Title: Protein abundance in human OE19 oesophageal adenocarcinoma cells under vehicle treatment (1 to 294 of 3244)

OE19 is a cell line derived from a human oesophageal adenocarcinoma. In this line the gene for the receptor tyrosine kinase ERBB2 is amplified. The cells were grown in SILAC medium with light lysine and arginine and treated with DMSO vehicle for 2 h. Whole-cell lysates were then separated by gel electrophoresis, digested with trypsin and analysed by LC–MS/MS.

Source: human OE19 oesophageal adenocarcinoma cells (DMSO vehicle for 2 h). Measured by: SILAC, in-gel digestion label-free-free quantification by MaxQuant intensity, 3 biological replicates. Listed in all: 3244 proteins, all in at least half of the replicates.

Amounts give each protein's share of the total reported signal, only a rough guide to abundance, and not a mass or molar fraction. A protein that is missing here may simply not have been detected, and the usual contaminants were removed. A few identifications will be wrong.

• KRT8: 7.3%
• ACTB: 5.2%
• KRT18: 3.4%
• ALDH3A1: 3.1%
• KRT19: 3%
• GAPDH: 3%
• GSTP1: 2.4%
• PKM: 2.4%
• EEF1A1/EEF1A1P5: 2%
• AGR2: 1.6%
• ANXA2/ANXA2P2: 1.6%
• LMNA: 1.4%
• TUBA1B: 1.3%
• HSPA8: 1.2%
• HSP90AB1: 1.2%
• YWHAZ: 1.1%
• TUBB4B/TUBB4A: 1%
• PGK1: 0.99%
• ENO1: 0.96%
• PPIA: 0.8%
• AKR1C3: 0.8%
• HSPA5: 0.76%
• CCT3: 0.64%
• PRDX1: 0.55%
• PDIA3: 0.53%
• LDHA: 0.53%
• ACTN4: 0.51%
• ALDOA: 0.51%
• TPM3: 0.51%
• ANXA1: 0.5%
• TKT: 0.5%
• ANXA3: 0.47%
• SLC25A5: 0.47%
• P4HB: 0.45%
• GPI: 0.43%
• TPI1: 0.42%
• HSPD1: 0.42%
• LDHB: 0.39%
• G6PD: 0.38%
• CFL1: 0.36%
• MDH2: 0.36%
• ANXA5: 0.35%
• EEF1G: 0.35%
• EIF4A1: 0.35%
• CTSD: 0.34%
• LGALS4: 0.32%
• EEF2: 0.31%
• ATP5F1B: 0.28%
• HNRNPK: 0.28%
• HSPA1B/HSPA1A: 0.27%
• NME2: 0.26%
• AKR1B10: 0.26%
• AKR1C1: 0.25%
• CLIC1: 0.24%
• JUP: 0.24%
• HSP90AA1: 0.24%
• NQO1: 0.23%
• TXN: 0.22%
• EEF1D: 0.22%
• IDH1: 0.22%
• PFN1: 0.22%
• RPSA: 0.22%
• SFN: 0.21%
• ATP5F1A: 0.21%
• S100A11: 0.2%
• PPA1: 0.2%
• CALM3/CALM2/CALM1: 0.2%
• ANXA4: 0.2%
• GDI2: 0.2%
• HSP90B1: 0.19%
• NCL: 0.19%
• PGD: 0.18%
• FAT3: 0.18%
• AHCY: 0.18%
• RPS27A: 0.17%
• HNRNPC: 0.17%
• HNRNPA2B1: 0.17%
• EZR: 0.17%
• AKR1D1: 0.17%
• RPL7: 0.17%
• S100A6: 0.17%
• TUBB: 0.17%
• RPL6: 0.16%
• SET/SETSIP: 0.16%
• ARF1/ARF3: 0.16%
• PPIB: 0.16%
• HSPA9: 0.16%
• YWHAE: 0.15%
• TALDO1: 0.15%
• PDIA6: 0.15%
• RPS9: 0.15%
• GRB7: 0.15%
• RPS18: 0.15%
• SLC3A2: 0.14%
• ASS1: 0.14%
• LGALS3: 0.14%
• RPS3: 0.14%
• RPL7A: 0.14%
• RAB11B/RAB11A: 0.14%
• HNRNPA1/HNRNPA1L2/HNRNPA1L3: 0.14%
• TPT1: 0.14%
• MAP2K1: 0.13%
• UGDH: 0.13%
• SYPL1: 0.13%
• HMGB1: 0.13%
• PTGR1: 0.13%
• NONO: 0.13%
• RPS7: 0.13%
• ATP1A1: 0.13%
• SERPINB1: 0.13%
• RPL4: 0.13%
• ACO2: 0.12%
• PABPC1: 0.12%
• TAGLN2: 0.12%
• VDAC1: 0.12%
• XRCC6: 0.12%
• PCNA: 0.12%
• RPLP0/RPLP0P6: 0.12%
• UGT1A6: 0.12%
• PDIA4: 0.11%
• RPS3A: 0.11%
• VAPA: 0.11%
• HSPA6: 0.11%
• CTTN: 0.11%
• RPS4X: 0.11%
• PTBP1: 0.11%
• YWHAB: 0.11%
• CORO1B: 0.11%
• SERPINH1: 0.11%
• TXNRD1: 0.11%
• RPS2: 0.1%
• HNRNPF: 0.1%
• HNRNPD: 0.1%
• PARK7: 0.099%
• XRCC5: 0.099%
• DSTN: 0.098%
• RPL13: 0.098%
• ALDH2: 0.098%
• OAS1: 0.097%
• SFPQ: 0.096%
• S100P: 0.095%
• RPS16: 0.094%
• GLUD1/GLUD2: 0.094%
• SLC25A3: 0.094%
• EPHX1: 0.094%
• PPP2R1A: 0.093%
• RAB1A: 0.093%
• BLM: 0.093%
• RPL3: 0.092%
• RACK1: 0.092%
• FH: 0.091%
• PSAT1: 0.089%
• PCBP1: 0.088%
• EEF1A2: 0.087%
• CCT4: 0.087%
• RPL5: 0.085%
• CHMP1B: 0.085%
• CCT8: 0.085%
• DPYSL2: 0.084%
• VCP: 0.083%
• RPN2: 0.082%
• BCAT2: 0.082%
• RPS11: 0.082%
• CKMT1A: 0.082%
• HNRNPU: 0.082%
• GDA: 0.081%
• ACTN1: 0.081%
• KPNB1: 0.081%
• MDH1: 0.081%
• CCT2: 0.08%
• TUFM: 0.08%
• VIL1: 0.079%
• PAICS: 0.078%
• PRDX3: 0.078%
• FBLN1: 0.078%
• PRDX6: 0.077%
• RUVBL2: 0.077%
• LRRC59: 0.077%
• CALR: 0.076%
• RPN1: 0.076%
• MYL12B/MYL12A: 0.075%
• RPL8: 0.075%
• MYL6: 0.074%
• CCT5: 0.074%
• VDAC2: 0.073%
• CAPZB: 0.073%
• CCT6A: 0.072%
• SRSF3: 0.072%
• PPP4R1: 0.071%
• RPL18: 0.071%
• YWHAG: 0.071%
• TPM4: 0.07%
• RPS8: 0.07%
• UGP2: 0.07%
• RAN: 0.07%
• RPL11: 0.07%
• HNRNPM: 0.069%
• ALDH1B1: 0.069%
• TCP1: 0.069%
• GOT1: 0.068%
• RPL23A: 0.068%
• RAB7A: 0.067%
• YWHAQ: 0.067%
• CAP1: 0.066%
• HNRNPA3: 0.066%
• ETFA: 0.066%
• RPS6: 0.066%
• EEF1B2: 0.065%
• BCAP31: 0.064%
• PSME1: 0.064%
• YWHAH: 0.064%
• ACADVL: 0.064%
• ERP44: 0.063%
• NPEPPS/NPEPPSL1: 0.063%
• PHGDH: 0.063%
• ALDH3A2: 0.063%
• DDOST: 0.063%
• PGAM1: 0.062%
• PA2G4: 0.062%
• ANXA10: 0.062%
• ATIC: 0.062%
• WDR1: 0.062%
• BLVRB: 0.062%
• LASP1: 0.061%
• PHB2: 0.061%
• STIP1: 0.061%
• RPS25: 0.061%
• CANX: 0.061%
• ATP1B1: 0.06%
• RAB14: 0.06%
• PSME2: 0.059%
• ANP32B: 0.059%
• PRDX2: 0.059%
• ERP29: 0.059%
• RPL26/RPL26L1: 0.058%
• ST13/ST13P4/ST13P5: 0.058%
• SERPINB5: 0.057%
• RPS13: 0.057%
• CPT1A: 0.057%
• ANXA11: 0.057%
• FKBP4: 0.056%
• DDX17: 0.056%
• RPS14: 0.056%
• HSPE1: 0.056%
• COPG1: 0.056%
• RPS10: 0.056%
• DDX39B: 0.056%
• CACYBP: 0.056%
• LGALS3BP: 0.055%
• PHB1: 0.055%
• EIF2S3/EIF2S3B: 0.055%
• RTKN2: 0.055%
• HADHA: 0.055%
• CAPZA2: 0.054%
• SYNCRIP: 0.054%
• ALDH9A1: 0.054%
• RPS19: 0.054%
• RAB2A: 0.054%
• ETFB: 0.054%
• RUVBL1: 0.053%
• CRYZ: 0.053%
• MTHFD1: 0.053%
• GARS1: 0.052%
• RPL13A: 0.052%
• HDGF: 0.052%
• MVP: 0.052%
• RPL10A: 0.052%
• ARHGDIA: 0.052%
• TFRC: 0.052%
• ASNS: 0.051%
• HADHB: 0.051%
• RAB10: 0.05%
• AFG3L2: 0.049%
• PLIN3: 0.049%
• NPM1: 0.049%
• DDX6: 0.049%
• CS: 0.049%
• EIF3L: 0.048%
• RPL10: 0.048%
• RAB6A: 0.048%
• NIBAN2: 0.048%
• GOT2: 0.048%
• CAPN1: 0.047%
• CCT7: 0.047%
• GANAB: 0.047%
• UBA1: 0.047%
• CYFIP1: 0.046%
• ARCN1: 0.046%
• GSR: 0.046%
• SQOR: 0.045%
• SUCLG2: 0.045%
• RPL31: 0.045%
• PSMA1: 0.045%
• RAB1B: 0.044%

The simple-epithelial keratins 8, 18 and 19 rank at the top alongside actin and glycolytic enzymes, as expected for a glandular carcinoma line. AGR2 and galectin-4 (LGALS4), typical of intestinal-type and mucus-secreting epithelia, are prominent, consistent with the Barrett-type origin of oesophageal adenocarcinoma. The detoxifying enzymes ALDH3A1, GSTP1 and AKR1C3 are also highly abundant. Values are each protein's share of the summed intensity in the sample, not absolute amounts.